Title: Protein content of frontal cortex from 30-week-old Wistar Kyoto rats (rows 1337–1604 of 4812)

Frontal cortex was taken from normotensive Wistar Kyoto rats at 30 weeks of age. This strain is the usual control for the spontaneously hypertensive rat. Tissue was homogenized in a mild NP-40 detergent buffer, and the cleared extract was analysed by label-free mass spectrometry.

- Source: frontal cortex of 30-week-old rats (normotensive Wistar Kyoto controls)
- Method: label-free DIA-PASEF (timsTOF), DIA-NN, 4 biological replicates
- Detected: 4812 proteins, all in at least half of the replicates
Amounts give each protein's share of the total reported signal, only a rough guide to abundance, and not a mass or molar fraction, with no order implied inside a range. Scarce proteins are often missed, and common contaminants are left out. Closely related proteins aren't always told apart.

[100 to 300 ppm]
- Abcb7
- Acaa2
- Acot13
- Acsbg1
- Acsf2
- Actr3b
- Acyp2
- Adcy9
- Adgrl1
- Adi1
- Adprh
- Afg3l2
- Agpat1
- Akap10
- Akap5
- Akr1b7
- Aldh1a1
- Ap1m1
- Aplp2
- Arf6
- Arhgap32
- Arhgap35
- Arhgap44
- Arhgef9
- Atcay
- Atg3
- Atp5if1
- Atxn10
- Atxn2l
- B2m
- Bpnt1
- Brsk2
- Bsg
- Btbd8
- Cacna2d1
- Calb2
- Camk1d
- Cat
- Cd200
- Cd81
- Cetn2
- Chchd6
- Chl1
- Chmp5
- Chmp6
- Ckap5
- Clasp1
- Cmpk2
- Cntnap1
- Cope
- Cox7c
- Cpe
- Cpne6
- Cpsf6
- Cracr2a
- Crip1
- Crkl
- Cse1l
- Ctsa
- Ctsl
- Cul5
- Dazap1
- Dcps
- Ddost
- Diras2
- Dlg3
- Dnm2
- Dusp15
- Eif1ax
- Eif3c
- Eif4h
- Eif6
- Enpp5
- Erp44
- Etfdh
- Ethe1
- Etl4
- Exoc4
- Exoc5
- Exoc7
- Fah
- Fam136a
- Fam171a2
- Fbxo2
- Fcsk
- Fhit
- Fhl2
- Fibp
- Fn3k
- Fnta
- Frrs1l
- Fsd1
- Gabarapl1
- Gabbr1
- Gabra1
- Gdpd1
- Ggact
- Git1
- Glg1
- Glrx
- Glrx3
- Gna11
- Gosr2
- Gria2
- Gripap1
- Grk6
- Gsta6
- Gstt2
- Habp4
- Hadh
- Hars1
- Hdgfl3
- Herc4
- Hmgcs1
- Hnrnpab
- Hnrnpdl
- Hnrnpll
- Hnrnpr
- Hspa1l
- Huwe1
- Ipo7
- Irgq
- Itgb1
- Itgb8
- Khdrbs1
- Klc2
- Lgi1
- Lhpp
- Llgl1
- Lman1
- LOC687679
- Lsm4
- Lxn
- Map4
- Mapk10
- Me2
- Mogs
- Mpc1
- Mpi
- Mpp3
- Mrpl58
- Mrps36
- Msn
- Mt-atp8
- Mt-nd5
- Mtch2
- Mtdh
- Mtfr1l
- Mtmr1
- Mtpn
- Myl12b
- Myo1d
- Nckipsd
- Ncl
- Ndrg1
- Ndufs7
- Nebl
- Nipsnap3a
- Nme1
- Nqo1
- Nucb2
- Nudt9
- Opalin
- Oplah
- Oscp1
- Oxr1
- Pa2g4
- Pabpc4
- Pacsin2
- Pak3
- Pam16
- Pcdh1
- Pcnp
- Pde6d
- Pdlim5
- Pdp1
- Pdpk1
- Pfdn2
- Pgls
- Pi4ka
- Picalm
- Pip4k2b
- Pitpnb
- Plec
- Plscr3
- Pmpca
- Pon2
- Ppm1h
- Ppp1r14a
- Ppp2r5b
- Ppp2r5d
- Prkar1b
- Prmt5
- Prxl2a
- Psmb2
- Psmc3
- Psmd14
- Ptgr2
- Rab12
- Rab21
- Rab31
- Rab4b
- Ranbp3
- Rap1gap2
- Rapgef2
- Raph1
- Rbbp9
- Rdh11
- Reep2
- Reep5
- Rexo2
- Rictor
- Rpl11
- Rpl15
- Rpl18
- Rpl24
- Rpl31
- Rpl35
- Rps25
- Rps29
- Rtn4r
- Scn1b
- Scn2b
- Sco1
- Sdhc
- Sez6l2
- Skp1
- Slc25a18
- Slc27a1
- Slc8a1
- Snx27
- Srr
- Ssbp1
- Strn
- Sumo1
- Sumo3
- Syt7
- Taok1
- Tardbp
- Them6
- Timm8a
- Tmem43
- Tomm34
- Tp53rka
- Tprg1l
- Tprn
- Trappc1
- Trappc10
- Tubb2b
- Txnrd2
- Ubqln2
- Ubr4
- Ufc1
- Umps
- Unc13a
- Usp11
- Usp14
- Usp7
- Vat1
- Vps13c
- Vps26a
- Vps33a
- Vps33b
- Vps45
- Vps4b
- Wasf3
- Wdr13
- Zc2hc1a